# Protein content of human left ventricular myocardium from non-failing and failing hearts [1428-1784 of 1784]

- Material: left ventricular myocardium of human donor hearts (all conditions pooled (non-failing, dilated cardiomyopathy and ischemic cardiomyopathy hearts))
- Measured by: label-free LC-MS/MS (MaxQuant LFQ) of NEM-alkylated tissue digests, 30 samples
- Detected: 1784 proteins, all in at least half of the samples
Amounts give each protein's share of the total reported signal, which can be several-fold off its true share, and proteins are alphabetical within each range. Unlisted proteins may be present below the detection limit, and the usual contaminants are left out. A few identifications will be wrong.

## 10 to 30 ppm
- AAK1 (AP2-associated protein kinase 1)
- ABCB8 (Mitochondrial potassium channel ATP-binding subunit)
- ABHD14B (Putative protein-lysine deacylase ABHD14B)
- ABLIM3 (Actin-binding LIM protein 3)
- ACBD3 (Golgi resident protein GCP60)
- ACLY (ATP-citrate synthase)
- ACTR1B (Beta-centractin)
- ACY1 (Aminoacylase-1)
- AEBP1 (Adipocyte enhancer-binding protein 1)
- AFM (Afamin)
- AIMP1 (Aminoacyl tRNA synthase complex-interacting multifunctional protein 1)
- ALDH1A2 (Retinal dehydrogenase 2)
- APOD (Apolipoprotein D)
- ARCN1 (Coatomer subunit delta)
- ARL2 (ADP-ribosylation factor-like protein 2)
- ARL8B (ADP-ribosylation factor-like protein 8B)
- ARMC1 (Armadillo repeat-containing protein 1)
- ARVCF (Splicing regulator ARVCF)
- ATP6V1A (V-type proton ATPase catalytic subunit A)
- ATP6V1B2 (V-type proton ATPase subunit B, brain isoform)
- ATXN10 (Ataxin-10)
- C5 (Complement C5)
- C7 (Complement component C7)
- CAB39 (Calcium-binding protein 39)
- CAPRIN1 (Caprin-1)
- CARS2 (Probable cysteine--tRNA ligase, mitochondrial)
- CCS (Copper chaperone for superoxide dismutase)
- CD34 (Hematopoietic progenitor cell antigen CD34)
- CHDH (Choline dehydrogenase, mitochondrial)
- CHMP5 (Charged multivesicular body protein 5)
- CLUH (Clustered mitochondria protein homolog)
- CNBP (CCHC-type zinc finger nucleic acid binding protein)
- COBL (Protein cordon-bleu)
- COL12A1 (Collagen alpha-1(XII) chain)
- CORO1C (Coronin-1C)
- CPPED1 (Serine/threonine-protein phosphatase CPPED1)
- CPQ (Carboxypeptidase Q)
- CRYL1 (Lambda-crystallin homolog)
- CUL1 (Cullin-1)
- CUL5 (Cullin-5)
- DAD1 (Dolichyl-diphosphooligosaccharide--protein glycosyltransferase subunit DAD1)
- DAP3 (Small ribosomal subunit protein mS29)
- DCTN3 (Dynactin subunit 3)
- DDRGK1 (DDRGK domain-containing protein 1)
- DDX19A (ATP-dependent RNA helicase DDX19A)
- DDX3X (ATP-dependent RNA helicase DDX3X)
- DNAJC7 (DnaJ homolog subfamily C member 7)
- DNPH1 (5-hydroxymethyl-dUMP N-hydrolase)
- DPP7 (Dipeptidyl peptidase 2)
- ECSIT (Evolutionarily conserved signaling intermediate in Toll pathway, mitochondrial)
- EIF1/EIF1B (Eukaryotic translation initiation factor 1)
- EIF2S3/EIF2S3B (Eukaryotic translation initiation factor 2 subunit 3)
- EIF3B (Eukaryotic translation initiation factor 3 subunit B)
- EIF3J (Eukaryotic translation initiation factor 3 subunit J)
- EMC1 (ER membrane protein complex subunit 1)
- EMILIN1 (EMILIN-1)
- EPM2AIP1 (EPM2A-interacting protein 1)
- FAH (Fumarylacetoacetase)
- FILIP1 (Filamin-A-interacting protein 1)
- FKBP4 (Peptidyl-prolyl cis-trans isomerase FKBP4)
- FNTA (Protein farnesyltransferase/geranylgeranyltransferase type-1 subunit alpha)
- FRY (Protein furry homolog)
- FXR1 (RNA-binding protein FXR1)
- FYCO1 (FYVE and coiled-coil domain-containing protein 1)
- GALT (Galactose-1-phosphate uridylyltransferase)
- GCLM (Glutamate--cysteine ligase regulatory subunit)
- GET3 (ATPase GET3)
- GIT2 (ARF GTPase-activating protein GIT2)
- GLG1 (Golgi apparatus protein 1)
- GNAO1 (Guanine nucleotide-binding protein G(o) subunit alpha)
- GSK3A (Glycogen synthase kinase-3 alpha)
- H1-10 (Histone H1.10)
- HDHD3 (Haloacid dehalogenase-like hydrolase domain-containing protein 3)
- HDLBP (Vigilin)
- HNRNPUL2 (Heterogeneous nuclear ribonucleoprotein U-like protein 2)
- HPCAL1/HPCA (Hippocalcin-like protein 1)
- HSPA12A (Heat shock 70 kDa protein 12A)
- HSPH1 (Heat shock protein 105 kDa)
- ISYNA1 (Inositol-3-phosphate synthase 1)
- JPT2 (Jupiter microtubule associated homolog 2)
- KANK3 (KN motif and ankyrin repeat domain-containing protein 3)
- KIAA1217 (Sickle tail protein homolog)
- KPNA4 (Importin subunit alpha-3)
- LAMP1 (Lysosome-associated membrane glycoprotein 1)
- LAMTOR1 (Ragulator complex protein LAMTOR1)
- LAMTOR2 (Ragulator complex protein LAMTOR2)
- LEMD2 (LEM domain-containing protein 2)
- LRP1 (Prolow-density lipoprotein receptor-related protein 1)
- LSS (Lanosterol synthase)
- MAPDA (N6-Methyl-AMP deaminase)
- MAPK14 (Mitogen-activated protein kinase 14)
- ME1 (NADP-dependent malic enzyme)
- MECP2 (Methyl-CpG-binding protein 2)
- MIPEP (Mitochondrial intermediate peptidase)
- MLEC (Malectin)
- MMP24OS (Protein MMP24OS)
- MRPL15 (Large ribosomal subunit protein uL15m)
- MRPL2 (Large ribosomal subunit protein uL2m)
- MRPL46 (Large ribosomal subunit protein mL46)
- MRPL49 (Large ribosomal subunit protein mL49)
- MRPS34 (Small ribosomal subunit protein mS34)
- MRRF (Ribosome-recycling factor, mitochondrial)
- MT-ATP8 (ATP synthase F(0) complex subunit 8)
- NADK2 (NAD kinase 2, mitochondrial)
- NANS (N-acetylneuraminate-9-phosphate synthase)
- NAPG (Gamma-soluble NSF attachment protein)
- NDUFAF1 (Complex I intermediate-associated protein 30, mitochondrial)
- NDUFAF2 (NADH dehydrogenase [ubiquinone] 1 alpha subcomplex assembly factor 2)
- NDUFAF7 (Protein arginine methyltransferase NDUFAF7, mitochondrial)
- NIBAN2 (Protein Niban 2)
- NT5C1A (Cytosolic 5'-nucleotidase 1A)
- NUMA1 (Nuclear mitotic apparatus protein 1)
- P4HA1 (Prolyl 4-hydroxylase subunit alpha-1)
- PAIP1 (Polyadenylate-binding protein-interacting protein 1)
- PAM16 (Mitochondrial import inner membrane translocase subunit TIM16)
- PCYT1A (Choline-phosphate cytidylyltransferase A)
- PDCD10 (Programmed cell death protein 10)
- PDCD6 (Programmed cell death protein 6)
- PDE12 (2',5'-phosphodiesterase 12)
- PDE1C (Dual specificity calcium/calmodulin-dependent 3',5'-cyclic nucleotide phosphodiesterase 1C)
- PDK4 ([Pyruvate dehydrogenase (acetyl-transferring)] kinase isozyme 4, mitochondrial)
- PECAM1 (Platelet endothelial cell adhesion molecule)
- PFKL (ATP-dependent 6-phosphofructokinase, liver type)
- PGAM5 (Serine/threonine-protein phosphatase PGAM5, mitochondrial)
- PGM2 (Phosphopentomutase)
- PIN1 (Peptidyl-prolyl cis-trans isomerase NIMA-interacting 1)
- PLIN2 (Perilipin-2)
- PLIN5 (Perilipin-5)
- POPDC2 (Popeye domain-containing protein 2)
- PPM1F (Protein phosphatase 1F)
- PPP1R14C (Protein phosphatase 1 regulatory subunit 14C)
- PPP2R5A (Serine/threonine-protein phosphatase 2A 56 kDa regulatory subunit alpha isoform)
- PRDX4 (Peroxiredoxin-4)
- PRKAB2 (5'-AMP-activated protein kinase subunit beta-2)
- PRKAG2 (5'-AMP-activated protein kinase subunit gamma-2)
- PROB1 (Proline-rich basic protein 1)
- PRPF19 (Pre-mRNA-processing factor 19)
- PRPF8 (Pre-mRNA-processing-splicing factor 8)
- PSMB6 (Proteasome subunit beta type-6)
- PTGIS (Prostacyclin synthase)
- Q6ZSR9 (Uncharacterized protein FLJ45252)
- QNG1 (Queuosine 5'-phosphate N-glycosylase/hydrolase)
- RAB12 (Ras-related protein Rab-12)
- RABGAP1L (Rab GTPase-activating protein 1-like)
- RFTN1 (Raftlin)
- RPL10 (Large ribosomal subunit protein uL16)
- RPL23A (Large ribosomal subunit protein uL23)
- RPS11 (Small ribosomal subunit protein uS17)
- RRAD (GTP-binding protein RAD)
- SBDS (Ribosome maturation protein SBDS)
- SCP2 (Sterol carrier protein 2)
- SDCBP (Syntenin-1)
- SEC23A (Protein transport protein Sec23A)
- SEC24C (Protein transport protein Sec24C)
- SF3B1 (Splicing factor 3B subunit 1)
- SF3B2 (Splicing factor 3B subunit 2)
- SGTA (Small glutamine-rich tetratricopeptide repeat-containing protein alpha)
- SLC44A2 (Choline transporter-like protein 2)
- SNCG (Gamma-synuclein)
- SNF8 (Vacuolar-sorting protein SNF8)
- SNX2 (Sorting nexin-2)
- SNX9 (Sorting nexin-9)
- SOD3 (Extracellular superoxide dismutase [Cu-Zn])
- SPAG9 (C-Jun-amino-terminal kinase-interacting protein 4)
- SPG7 (Mitochondrial inner membrane m-AAA protease component paraplegin)
- SQSTM1 (Sequestosome-1)
- SRP54 (Signal recognition particle subunit SRP54)
- SRPRA (Signal recognition particle receptor subunit alpha)
- SRPRB (Signal recognition particle receptor subunit beta)
- STAU1 (Double-stranded RNA-binding protein Staufen homolog 1)
- STMN1 (Stathmin)
- SYNE1 (Nesprin-1)
- TANC1 (Protein TANC1)
- THOP1 (Thimet oligopeptidase)
- TIPRL (TIP41-like protein)
- TMPO (Lamina-associated polypeptide 2, isoforms beta/gamma)
- TNKS1BP1 (182 kDa tankyrase-1-binding protein)
- TOR1AIP1 (Torsin-1A-interacting protein 1)
- TPR (Nucleoprotein TPR)
- TRIM28 (Transcription intermediary factor 1-beta)
- TRMT10C (tRNA methyltransferase 10 homolog C)
- TSN (Translin)
- TXNDC5 (Thioredoxin domain-containing protein 5)
- TXNRD2 (Thioredoxin reductase 2, mitochondrial)
- UBE3A (Ubiquitin-protein ligase E3A)
- UBR4 (E3 ubiquitin-protein ligase UBR4)
- UBXN6 (UBX domain-containing protein 6)
- UCHL1 (Ubiquitin carboxyl-terminal hydrolase isozyme L1)
- UCHL5 (Ubiquitin carboxyl-terminal hydrolase isozyme L5)
- USP47 (Ubiquitin carboxyl-terminal hydrolase 47)

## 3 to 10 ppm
- ABCF1 (ATP-binding cassette sub-family F member 1)
- ACACB (Acetyl-CoA carboxylase 2)
- ACSL4 (Long-chain-fatty-acid--CoA ligase 4)
- AKAP1 (A-kinase anchor protein 1, mitochondrial)
- ALPK3 (Alpha-protein kinase 3)
- ALYREF (THO complex subunit 4)
- AP1G1 (AP-1 complex subunit gamma-1)
- ARF6 (ADP-ribosylation factor 6)
- ARFGAP2 (ADP-ribosylation factor GTPase-activating protein 2)
- ARIH2 (E3 ubiquitin-protein ligase ARIH2)
- ARSA (Arylsulfatase A)
- ASMTL (Probable bifunctional dTTP/UTP pyrophosphatase/methyltransferase protein)
- BAK1 (Bcl-2 homologous antagonist/killer)
- BAX (Apoptosis regulator BAX)
- BCO2 (Carotenoid-cleaving dioxygenase, mitochondrial)
- C11orf68 (UPF0696 protein C11orf68)
- C1QC (Complement C1q subcomponent subunit C)
- C8G (Complement component C8 gamma chain)
- CCDC22 (Coiled-coil domain-containing protein 22)
- CCDC51 (Mitochondrial potassium channel)
- CEFIP (Cardiac-enriched FHL2-interacting protein)
- CHCHD2/CHCHD2P9 (Coiled-coil-helix-coiled-coil-helix domain-containing protein 2)
- CLASP2 (CLIP-associating protein 2)
- CLCC1 (Chloride channel CLIC-like protein 1)
- CLPP (ATP-dependent Clp protease proteolytic subunit, mitochondrial)
- CMAS (N-acylneuraminate cytidylyltransferase)
- COL1A1 (Collagen alpha-1(I) chain)
- CORO1A (Coronin-1A)
- CSPG4 (Chondroitin sulfate proteoglycan 4)
- CYFIP1 (Cytoplasmic FMR1-interacting protein 1)
- DBN1 (Drebrin)
- DDX5 (Probable ATP-dependent RNA helicase DDX5)
- DDX6 (Probable ATP-dependent RNA helicase DDX6)
- DEK (Protein DEK)
- DNLZ (DNL-type zinc finger protein)
- DUT (Deoxyuridine 5'-triphosphate nucleotidohydrolase, mitochondrial)
- DYNLT1 (Dynein light chain Tctex-type 1)
- EIF3D (Eukaryotic translation initiation factor 3 subunit D)
- EIF3I (Eukaryotic translation initiation factor 3 subunit I)
- EMC2 (ER membrane protein complex subunit 2)
- EMC3 (ER membrane protein complex subunit 3)
- ENDOG (Endonuclease G, mitochondrial)
- ENG (Endoglin)
- EPS15 (Epidermal growth factor receptor substrate 15)
- ERC1 (ELKS/Rab6-interacting/CAST family member 1)
- EXOC4 (Exocyst complex component 4)
- FAM3C (Protein FAM3C)
- FBLN2 (Fibulin-2)
- FHOD3 (FH1/FH2 domain-containing protein 3)
- FKBP8 (Peptidyl-prolyl cis-trans isomerase FKBP8)
- G6PD (Glucose-6-phosphate 1-dehydrogenase)
- GFPT1 (Glutamine--fructose-6-phosphate aminotransferase [isomerizing] 1)
- GIMAP1 (GTPase IMAP family member 1)
- GIMAP4 (GTPase IMAP family member 4)
- GLIPR2 (Golgi-associated plant pathogenesis-related protein 1)
- GNS (N-acetylglucosamine-6-sulfatase)
- GRSF1 (G-rich sequence factor 1)
- GSK3B (Glycogen synthase kinase-3 beta)
- H6PD (GDH/6PGL endoplasmic bifunctional protein)
- HBS1L (HBS1-like protein)
- HDDC2 (5'-deoxynucleotidase HDDC2)
- HNRNPAB (Heterogeneous nuclear ribonucleoprotein A/B)
- HNRNPF (Heterogeneous nuclear ribonucleoprotein F)
- HNRNPH2 (Heterogeneous nuclear ribonucleoprotein H2)
- HOOK3 (Protein Hook homolog 3)
- HSPBP1 (Hsp70-binding protein 1)
- IGBP1 (Immunoglobulin-binding protein 1)
- IGHV1-18 (Immunoglobulin heavy variable 1-18)
- IST1 (IST1 homolog)
- ITGAV (Integrin alpha-V)
- KLC1 (Kinesin light chain 1)
- KLC4 (Kinesin light chain 4)
- KPNA6/KPNA5 (Importin subunit alpha-7)
- KYAT3 (Kynurenine--oxoglutarate transaminase 3)
- LIMD1 (LIM domain-containing protein 1)
- LMNB1 (Lamin-B1)
- LRRC20 (Leucine-rich repeat-containing protein 20)
- LTBP4 (Latent-transforming growth factor beta-binding protein 4)
- LTF (Lactotransferrin)
- MAPK3 (Mitogen-activated protein kinase 3)
- MESD (LRP chaperone MESD)
- MPO (Myeloperoxidase)
- MRPL22 (Large ribosomal subunit protein uL22m)
- MRPS14 (Small ribosomal subunit protein uS14m)
- MRPS21 (Small ribosomal subunit protein bS21m)
- MRPS35 (Small ribosomal subunit protein mS35)
- MTIF2 (Translation initiation factor IF-2, mitochondrial)
- MTOR (Serine/threonine-protein kinase mTOR)
- MUL1 (Mitochondrial ubiquitin ligase activator of NFKB 1)
- NAXD (ATP-dependent (S)-NAD(P)H-hydrate dehydratase)
- NBAS (NBAS subunit of NRZ tethering complex)
- NEK9 (Serine/threonine-protein kinase Nek9)
- NOMO3/NOMO2/NOMO1 (BOS complex subunit NOMO3)
- NRP1 (Neuropilin-1)
- NT5C3A (Cytosolic 5'-nucleotidase 3A)
- OGDHL (2-oxoglutarate dehydrogenase-like, mitochondrial)
- OPTN (Optineurin)
- PARVB (Beta-parvin)
- PEPD (Xaa-Pro dipeptidase)
- PFAS (Phosphoribosylformylglycinamidine synthase)
- PHKA1 (Phosphorylase b kinase regulatory subunit alpha, skeletal muscle isoform)
- PHYHD1 (Phytanoyl-CoA dioxygenase domain-containing protein 1)
- PI4KA (Phosphatidylinositol 4-kinase alpha)
- PIP4K2B/PIP4K2A (Phosphatidylinositol 5-phosphate 4-kinase type-2 beta)
- PLEKHA6 (Pleckstrin homology domain-containing family A member 6)
- PLEKHA7 (Pleckstrin homology domain-containing family A member 7)
- PLXNB2 (Plexin-B2)
- POLDIP2 (Polymerase delta-interacting protein 2)
- RAB5A (Ras-related protein Rab-5A)
- RBM39 (RNA-binding protein 39)
- RBPMS (RNA-binding protein with multiple splicing)
- RCSD1 (CapZ-interacting protein)
- RECQL (ATP-dependent DNA helicase Q1)
- RIC8A (Chaperone Ric-8A)
- ROCK1 (Rho-associated protein kinase 1)
- RPS5 (Small ribosomal subunit protein uS7)
- RPS6KA3 (Ribosomal protein S6 kinase alpha-3)
- SARNP (SAP domain-containing ribonucleoprotein)
- SCN7A (Sodium channel protein type 7 subunit alpha)
- SERPINB9 (Serpin B9)
- SGCE (Epsilon-sarcoglycan)
- SH3GL2 (Endophilin-A1)
- SH3GLB2 (Endophilin-B2)
- SHMT2 (Serine hydroxymethyltransferase, mitochondrial)
- SKIC2 (Superkiller complex protein 2)
- SLC35A4 (SLC35A4 upstream open reading frame protein)
- SLC4A1 (Band 3 anion transport protein)
- SNTB2 (Beta-2-syntrophin)
- SORD (Sorbitol dehydrogenase)
- SRRM2 (Serine/arginine repetitive matrix protein 2)
- SSB (Lupus La protein)
- SSR1 (Translocon-associated protein subunit alpha)
- STK38L (Serine/threonine-protein kinase 38-like)
- STX4 (Syntaxin-4)
- STXBP1 (Syntaxin-binding protein 1)
- STYXL2 (Serine/threonine/tyrosine-interacting-like protein 2)
- SULT1A4/SULT1A3 (Sulfotransferase 1A4)
- SYNRG (Synergin gamma)
- TARS1 (Threonine--tRNA ligase 1, cytoplasmic)
- TBC1D17 (TBC1 domain family member 17)
- THTPA (Thiamine-triphosphatase)
- TJP2 (Tight junction protein 2)
- TKFC (Triokinase/FMN cyclase)
- TMEM245 (Transmembrane protein 245)
- TMX3 (Protein disulfide-isomerase TMX3)
- TNC (Tenascin)
- TOMM22 (Mitochondrial import receptor subunit TOM22 homolog)
- TPPP (Tubulin polymerization-promoting protein)
- UBE2O ((E3-independent) E2 ubiquitin-conjugating enzyme)
- UBQLN4 (Ubiquilin-4)
- UGDH (UDP-glucose 6-dehydrogenase)
- UNG (Uracil-DNA glycosylase)
- USP24 (Ubiquitin carboxyl-terminal hydrolase 24)
- VPS13A (Intermembrane lipid transfer protein VPS13A)
- VPS13C (Intermembrane lipid transfer protein VPS13C)
- WASF2 (Actin-binding protein WASF2)
- WASHC2A/WASHC2C (WASH complex subunit 2A)
- ZYX (Zyxin)

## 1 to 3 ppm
- FASN (Fatty acid synthase)
- GNAI3 (Guanine nucleotide-binding protein G(i) subunit alpha-3)
- ITGA5 (Integrin alpha-5)
- MIA3 (Transport and Golgi organization protein 1 homolog)
- PLIN1 (Perilipin-1)
- RAF1 (RAF proto-oncogene serine/threonine-protein kinase)
- RBM4 (RNA-binding protein 4)
- UBA5 (Ubiquitin-like modifier-activating enzyme 5)
- ZFR (Zinc finger RNA-binding protein)